## Alg5 – Dolichyl-phosphate beta-glucosyltransferase in Mus musculus

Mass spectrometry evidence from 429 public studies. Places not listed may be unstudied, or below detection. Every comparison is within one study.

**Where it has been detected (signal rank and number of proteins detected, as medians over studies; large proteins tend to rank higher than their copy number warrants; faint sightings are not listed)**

• monocytic MDSCs | #99 of 1900 (1 study)
• Paneth cells (Mus musculus with Salmonella enterica) | #620 of 4600 (1 study)
• gonadal white adipocytes | #840 of 7600 (1 study)
• Paneth cells | #690 of 4600 (1 study)
• intestinal epithelial cells | #870 of 7300 (1 study)
• pancreas | #870 of 7000 (3 studies, 780 to 1600)
• J774A.1 cells | #970 of 5900 (1 study)
• GT1-7 cells | #850 of 4200 (1 study)
• lacrimal gland | #520 of 1500 (1 study)
• submandibular gland | #900 of 3900 (1 study)
• spinal cord macrophages | #1500 of 8400 (1 study)
• gastric epithelial cells | #1100 of 4400 (1 study)
• splenic red pulp macrophages | #1300 of 6400 (1 study)
• NSC-34 cells | #1300 of 6300 (1 study)
• tendon | #1000 of 3600 (1 study)
• cultured microglia | #1400 of 7000 (1 study)
• NCU10K cells | #1000 of 3600 (1 study)
• gonadal adipose tissue | #1400 of 6400 (1 study)
• liver-recruited macrophages | #1200 of 4600 (1 study)
• tenocytes | #1400 of 6200 (1 study)
• hepatoma cells | #1700 of 8600 (1 study)
• colon epithelium (Mus musculus with Citrobacter rodentium) | #1500 of 6300 (1 study)
• large intestine | #1600 of 7300 (1 study)
• IMG microglial cells | #1600 of 7700 (2 studies, 1300 to 1900)
• E0771 cells | #1400 of 6000 (1 study)
• subcutaneous adipose tissue | #1800 of 8700 (1 study)
• pancreatic islets | #1600 of 7200 (4 studies, 1200 to 2500)
• small intestine epithelium | #1300 of 4200 (2 studies, 1200 to 1300)
• MIN6 cells | #1800 of 8300 (1 study)
• full-grown oocytes | #1300 of 4200 (1 study)
• macrophages | #1500 of 5500 (2 studies, 1400 to 1600)
• stomach | #1800 of 7700 (3 studies, 1300 to 2600)
• intestinal organoids | #1500 of 5300 (2 studies, 1000 to 2000)
• pulmonary artery smooth muscle cells | #980 of 2200 (1 study)
• adipose tissue | #1700 of 6500 (1 study)
• granulosa cells | #1200 of 3200 (1 study)
• calvarial osteoblasts | #1500 of 4800 (1 study)
• hematopoietic progenitor cells | #1700 of 6600 (1 study)
• lung fibroblasts | #1800 of 7100 (1 study)
• prostate | #1200 of 3100 (2 studies, 980 to 1400)
• N9 microglia | #1700 of 6300 (1 study)
• γδT17 cells | #1700 of 6100 (1 study)
• cancer-associated fibroblasts | #1600 of 5500 (1 study)
• mini-oocytes | #1700 of 6000 (1 study)
• sublingual gland | #1400 of 3900 (1 study)
• microglia | #1700 of 6000 (9 studies, middle half 1200 to 2300)
• Neuro-2a cells | #1900 of 6900 (3 studies, 1600 to 2000)
• colon epithelial cells | #1600 of 4700 (5 studies, 1100 to 2500)
• CD8+ T cells | #1800 of 6600 (13 studies, middle half 1700 to 2200)
• cortical astrocytes | #1800 of 6500 (1 study)
• bone marrow-derived dendritic cells (Mus musculus with Murine coronavirus) | #1200 of 2600 (1 study)
• brain endothelial cells | #1800 of 5500 (3 studies, 1500 to 2100)
• liver sinusoidal endothelial cells | #1900 of 6500 (1 study)
• bone marrow-derived dendritic cells | #1300 of 2900 (2 studies, 1200 to 1400)
• natural killer cells | #1700 of 4600 (2 studies, 1100 to 2200)
• jejunum | #1800 of 5400 (3 studies, 1600 to 3000)
• late 2-cell embryo | #1800 of 5200 (2 studies, 1500 to 2200)
• bone marrow-derived macrophages | #1800 of 5100 (11 studies, middle half 1400 to 1800)
• Hoxb8-derived macrophages | #1800 of 5100 (2 studies, 1400 to 2300)
• cecal submucosal edema | #1200 of 2100 (1 study)
• small intestine | #2000 of 6000 (2 studies)
• embryonic fibroblasts | #1900 of 5500 (23 studies, middle half 1500 to 2500)
• visceral adipose tissue | #2000 of 6300 (2 studies, 1800 to 2300)
• late 1-cell embryo | #1900 of 5200 (2 studies, 1600 to 2100)
• MEF cells | #1900 of 5100 (1 study)
• blood myeloid cells | #2000 of 6000 (1 study)
• sperm | #1700 of 4200 (3 studies, 1300 to 2200)
• fibroblasts | #2100 of 6400 (2 studies, 1900 to 2200)
• leukemia stem cells | #2000 of 6100 (2 studies, 1700 to 2300)
• thoracic aorta | #2300 of 7900 (1 study)
• MII oocytes | #1900 of 5200 (2 studies, 1500 to 2300)
• paw skin | #2200 of 6900 (2 studies, 1900 to 2500)
• nucleus pulposus | #1700 of 4300 (1 study)
• pericytes | #1900 of 5000 (1 study)
• liver | #2000 of 5300 (68 studies, middle half 1800 to 2400)
• cortical thymic epithelial cells | #1500 of 2900 (1 study)
• osteoclasts | #1600 of 3400 (1 study)
• hepatocytes | #2000 of 4900 (4 studies, 950 to 2700)
• Hepa 1-6 cells | #2200 of 6100 (2 studies, 2100 to 2300)
• naive CD8+ T cells | #1900 of 4700 (2 studies, 1800 to 2100)
• bone marrow-derived macrophages (Mus musculus with Mycobacterium avium) | #1300 of 2100 (1 study)
• thymus | #2500 of 7900 (2 studies, 2200 to 2800)
• MH22a cells | #2300 of 6300 (1 study)
• peritoneal mast cells | #2000 of 4700 (1 study)
• spleen | #2500 of 7500 (9 studies, middle half 1900 to 3100)
• cytotoxic T cells | #2300 of 6600 (5 studies, 1900 to 2600)
• bEnd.3 cells | #2100 of 5300 (2 studies, 1500 to 2700)
• subcutaneous white adipose tissue | #2300 of 6100 (3 studies, 1500 to 2700)
• lung tumor-derived cells | #1300 of 2000 (1 study)
• preosteoclasts | #2200 of 5600 (1 study)
• colon | #1900 of 4400 (8 studies, middle half 1800 to 2100)
• B16 cells | #2200 of 5600 (1 study)
• cardiac outflow tract | #2300 of 6200 (1 study)
• epididymal white adipose tissue | #2200 of 5500 (4 studies, 1400 to 2300)
• kidney tubules | #2300 of 6100 (2 studies, 2200 to 2400)
• kidney glomerulus | #2800 of 8800 (1 study)
• B16-F10 cells | #2600 of 7400 (1 study)
• MutuDC cells | #2400 of 6400 (1 study)
• brown adipose tissue | #2200 of 5300 (6 studies, 2000 to 2600)
• bone marrow | #2700 of 7600 (2 studies, 2600 to 2700)
• CGR8 cells | #2400 of 6000 (1 study)
• peritoneal exudate cells | #2100 of 4700 (1 study)
• podocytes | #2300 of 5500 (2 studies, 2000 to 2600)
• mast cells | #2500 of 6600 (1 study)
• CD4+ T cells | #2600 of 7100 (6 studies, 2100 to 3400)
• ML-1 cells | #2600 of 7000 (1 study)
• alveolar type 2 cells | #1900 of 3700 (1 study)
• RAW264.7 cells | #2300 of 5300 (3 studies, 1200 to 2400)
• AML12 cells | #2400 of 5800 (2 studies, 2200 to 2600)
• sciatic nerve | #2700 of 7000 (3 studies, 2700 to 3500)
• lung | #2600 of 6600 (11 studies, middle half 1900 to 3100)
• mIMCD-3 cells | #2200 of 4700 (1 study)
• C2C12 cells | #2500 of 6100 (2 studies, 2400 to 2600)
• cortex | #2600 of 6700 (1 study)
• primary hepatocytes | #2300 of 4900 (2 studies, 1700 to 2900)
• pancreatic cancer cells | #2700 of 7100 (1 study)
• pancreatic cancer organoids | #2300 of 5100 (1 study)
• peritoneal macrophages | #2700 of 6800 (1 study)
• naive CD4+ T cells | #2200 of 4500 (1 study)
• kidney | #2500 of 5800 (18 studies, middle half 1700 to 3000)
• dentate gyrus | #2300 of 4700 (1 study)
• BV-2 cells | #2600 of 6200 (3 studies, 1300 to 3600)
• colon (Mus musculus with Citrobacter rodentium) | #2300 of 4700 (1 study)
• lymph node fibroblastic reticular cells | #1700 of 2800 (1 study)
• NIH-3T3 cells | #2400 of 5300 (6 studies, 2300 to 3900)
• C2C12 myotubes | #2400 of 5300 (2 studies, 2100 to 2700)
• KP-1 cells | #2000 of 3600 (1 study)
• lineage-negative bone marrow cells | #2100 of 4000 (1 study)
• B cells | #2600 of 6000 (3 studies, 1800 to 4800)
• 3T3-L1 adipocytes | #1800 of 3000 (1 study)
• skin | #2500 of 5400 (2 studies, 1700 to 3300)
• T cells | #2600 of 6100 (3 studies, 1900 to 3700)
• lymph node T cells | #2800 of 7000 (1 study)
• left ventricle | #2400 of 4800 (3 studies, 2300 to 3300)
• muscle-tendon junction | #2000 of 3400 (1 study)
• glomeruli | #3400 of 9700 (1 study)
• intestine | #3100 of 7800 (2 studies, 2000 to 4100)
• astrocytes | #2900 of 6800 (2 studies, 1700 to 4000)
• activated B cells | #3100 of 7800 (2 studies, 2900 to 3300)
• T-cell blasts | #2300 of 4100 (1 study)
• pluripotent stem cells | #2900 of 7000 (1 study)
• neural stem cells | #2900 of 6500 (2 studies, 1800 to 3900)
• spleen B cells | #2700 of 5900 (2 studies)
• KPK cells | #2200 of 3700 (1 study)
• inhibitory forebrain neurons | #2200 of 3800 (1 study)
• right ventricle | #2500 of 4800 (2 studies, 2400 to 2600)
• Pfa1 cells | #2300 of 4100 (1 study)
• Y1 cells | #2100 of 3400 (1 study)
• immortalized macrophages | #2500 of 4900 (1 study)
• oocytes | #2300 of 3700 (3 studies, 1600 to 3300)
• proximal colon | #2900 of 5900 (1 study)
• forebrain excitatory neurons | #2600 of 4700 (1 study)
• cortical neurons | #3100 of 6500 (4 studies, 2700 to 5600)
• primary myoblasts | #2700 of 5000 (2 studies, 2700 to 2800)
• lung neutrophils | #2500 of 4200 (1 study)
• ileum | #3000 of 6100 (1 study)
• reprogrammed hepatocytes | #2400 of 3800 (1 study)
• BMA3.1A7 cells | #2900 of 5500 (1 study)
• muscle stem cells | #3000 of 5900 (2 studies, 2000 to 4000)
• alveolar macrophages | #2500 of 4000 (1 study)
• testis | #3300 of 7200 (5 studies, 3000 to 3600)
• Th2 cells | #3300 of 7200 (2 studies, 2500 to 4200)
• cerebellum | #3300 of 6900 (3 studies, 2300 to 3700)
• glomerular endothelial cells | #2600 of 4000 (1 study)
• LLC cells | #3000 of 5500 (1 study)
• bone marrow monocytes | #2600 of 4100 (1 study)
• skeletal muscle | #2800 of 4600 (5 studies, 2500 to 3800)
• spinal cord neural stem cells | #3000 of 5400 (1 study)
• marginal zone B cells | #2900 of 4900 (1 study)
• splenic marginal zone B cells | #2900 of 4900 (1 study)
• morula | #2700 of 4300 (2 studies, 2200 to 3200)
• lung adenocarcinoma cells | #3200 of 5500 (1 study)
• lung tumor | #3200 of 5500 (1 study)
• dorsal root ganglion | #3800 of 7900 (3 studies, 3000 to 4000)
• gastrocnemius muscle | #2900 of 4700 (2 studies, 2600 to 3200)
• skin fibroblasts | #3200 of 5400 (1 study)
• hippocampus | #3500 of 6500 (9 studies, middle half 2700 to 3800)
• embryonic stem cells | #3300 of 5600 (13 studies, middle half 2700 to 4300)
• aorta | #3100 of 4800 (1 study)
• ovary | #3700 of 6900 (2 studies, 3500 to 3900)
• distal colon | #3400 of 6000 (1 study)
• cardiomyocytes | #3400 of 5800 (2 studies, 2900 to 3900)
• heart | #3500 of 5900 (6 studies, 3000 to 4400)
• LM3 cells | #3400 of 5800 (1 study)
• forebrain | #3900 of 7600 (1 study)
• Hoxb8 progenitor cells | #3100 of 4800 (1 study)
• glomerulus | #3600 of 6100 (3 studies, 1700 to 3700)
• embryo head | #3900 of 7400 (1 study)
• brain | #3800 of 6900 (15 studies, middle half 3100 to 4400)
• cerebral cortex | #4300 of 8600 (1 study)
• hypothalamus | #3900 of 7100 (2 studies, 3100 to 4700)
• striatum | #3900 of 7200 (4 studies, 2800 to 4800)
• spermatocytes | #3900 of 7000 (1 study)
• spinal cord stem cell cultures | #3300 of 4900 (1 study)
• midbrain | #3300 of 5100 (1 study)
• hippocampal neurons | #4000 of 7300 (2 studies, 3200 to 4900)
• heart left ventricle | #3400 of 5000 (1 study)
• retina | #3900 of 6700 (2 studies, 3700 to 4200)
• Th17 cells | #3800 of 6000 (1 study)
• soleus muscle | #3500 of 5100 (2 studies, 3400 to 3500)
• blood progenitor cells | #4400 of 8300 (1 study)
• small cell lung cancer cells | #3700 of 5700 (1 study)
• primary neurons | #4700 of 9200 (1 study)
• spermatogonia | #4300 of 7300 (1 study)
• anterior presomitic mesoderm | #4400 of 7500 (1 study)
• nucleus accumbens | #3700 of 5400 (1 study)
• somites | #4700 of 7500 (1 study)
• prefrontal cortex | #4300 of 6200 (1 study)
• posterior presomitic mesoderm | #5000 of 7400 (1 study)
• round spermatids | #4800 of 7000 (1 study)
• thalamus | #5900 of 8800 (1 study)

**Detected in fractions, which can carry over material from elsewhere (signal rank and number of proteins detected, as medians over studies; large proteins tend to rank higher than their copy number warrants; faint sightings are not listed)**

• bone marrow, membranes | #780 of 8500 (1 study)
• tail tendon, soluble fraction | #540 of 2600 (1 study)
• intestine, integral membranes | #560 of 1900 (1 study)
• lung, extracellular vesicles | #1100 of 3600 (1 study)
• liver, cytoplasm | #1500 of 6600 (1 study)
• brain microvessels, microvascular fragments | #2000 of 9100 (1 study)
• small intestinal epithelial cells, membranes | #1800 of 6400 (1 study)

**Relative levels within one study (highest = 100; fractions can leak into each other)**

• liver 100, kidney 69, brain 42
• cultured microglia 100, microglia 38, BV-2 cells 30
• liver 100, kidney 80, brain 44
• stomach 100, gonadal adipose tissue 97, subcutaneous white adipose tissue 86, large intestine 81, down to heart 28
• fractions of neural stem cells: nucleus 100, whole 93, cytosol 32
• fractions of 4T1 cells: 2800 g pellet 100, blebbisomes 70, large extracellular vesicles 34, motile vesicles 18, down to small extracellular vesicles 7

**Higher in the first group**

• corpus callosum of mice; lysolecithin lesion at 7 dpi vs no injection: 1.6-fold (n=4)
• corpus callosum of mice; lysolecithin lesion at 14 dpi vs no injection: 1.5-fold (n=5)
• mouse embryonic fibroblasts and early iPSC colonies during reprogramming with Yamanaka factors; CYLD-deficient vs wild-type, day 3 of reprogramming: 1.8-fold (n=3)
• mouse embryonic fibroblasts and early iPSC colonies during reprogramming with Yamanaka factors; CYLD-deficient vs wild-type, day 4 of reprogramming: 1.8-fold (n=3)
• immortalized mouse embryonic fibroblasts; Clpp knockout vs control, both with non-targeting siRNA: quantified only in CLPP KO (n=3)
• cultured mouse keratinocytes co-cultured with dermal fibroblasts; Foxn1 overexpression vs GFP control, both in normoxia: 1.6-fold
• mitochondria isolated from liver of adult C3H/HeJ mice; DEN-induced tumor vs nontumor tissue of DEN-treated mice: 1.9-fold (n=9)
• cytoplasmic fraction of livers from 3-month-old C57BL/6 mice; hepatocyte-specific Atg7 knockout vs control: 2.8-fold
• cytoplasmic fraction of livers from 3-month-old C57BL/6 mice; hepatocyte Atg7 knockout with p62 S351A vs control: 2-fold
• cytoplasmic fraction of livers from 3-month-old C57BL/6 mice; hepatocyte Atg7 knockout with p62 T352A vs control: 1.9-fold
• quiescent primary lung fibroblasts from mice, grown to confluence in culture; 32 °C vs 37 °C, both in 350 mOsm/l medium: 1.3-fold (n=2)
• purified monocytic myeloid-derived suppressor cells differentiated ex vivo from bone marrow of C57BL/6 mice vs ex vivo differentiated bone marrow-derived myeloid cells of C57BL/6 mice cultured in B16F0-MCSF conditioned medium; monocytic MDSC vs TAM: 13-fold (n=3)
• NIH 3T3 mouse fibroblasts embedded in 3D collagen type I matrices; anoxia vs normoxia, both in stiff collagen matrix: 2.1-fold (n=3)
• pancreatic islets of female mice; beta-cell Vps41 knockout vs floxed control: 1.6-fold (n=3)
• islets of Langerhans from young adult mice; beta-cell Atg7 knockout vs littermate control: 1.4-fold (n=3)
• primary hepatocytes isolated from liver of adult male C57BL/6NTac mice and 2D-cultured vs liver of adult male C57BL/6NTac mice; 24 h 2D culture of primary hepatocytes vs whole liver: quantified only in Cultured 24 h (n=8)
• testes of adult mice; Mov10l1 conditional knockout vs littermate control: 1.6-fold (n=5)
• testis of six-week-old male C57 mice; NHWD870 (4 mg/kg, 3 weeks) vs untreated: 1.4-fold (n=3)

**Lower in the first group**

• mouse oocytes and preimplantation embryos; 8-cell embryo vs 4-cell embryo: 1.5-fold (n=3)
• immortalized mouse macrophages with CRISPR MARCKS knockout; LPS (6 h) vs untreated, in MARCKS knockout cells: 1.7-fold (n=3)
• immortalized mouse macrophages with CRISPR MARCKS knockout; LPS (24 h) vs untreated, in MARCKS knockout cells: 1.8-fold (n=3)
• SILAC heavy-labelled mouse MIN6 insulinoma cells; lean-mouse adipocyte EVs (ultracentrifugation) vs vehicle: 1.9-fold (n=4)
• back skin of mice; old vs young: 1.4-fold (n=4)

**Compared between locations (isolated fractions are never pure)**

• extracellular vesicles from mouse 4T1 breast cancer cells; MoVes vs small EVs: 2.8-fold higher (n=3)
• extracellular vesicles from mouse 4T1 breast cancer cells; MoVes vs large EVs: 2.1-fold lower (n=3)
• Mus musculus; brain capillary fraction vs whole brain lysate: 2.6-fold higher (n=4)
• Mus musculus; kidney vs brain: 1.6-fold higher (n=2)
• Mus musculus; kidney vs brain: 1.8-fold higher (n=2)
• Mus musculus nuclear extract; kidney vs liver, ZT10: 1.9-fold higher (n=3)
• Mus musculus; liver vs brain: 2.4-fold higher (n=2)
• Mus musculus; liver vs brain: 2.3-fold higher (n=2)
• mouse neural stem cells; nucleus vs cytosol: 3.1-fold higher (n=4)
• Mus musculus; pDC vs cDC1: 1.6-fold higher (n=4)
• soleus muscle of mice, dissected into parts; tendon vs muscle-tendon junction: 2.1-fold higher (n=4)
• Mus musculus; thymus vs spleen: 2.2-fold lower (n=3)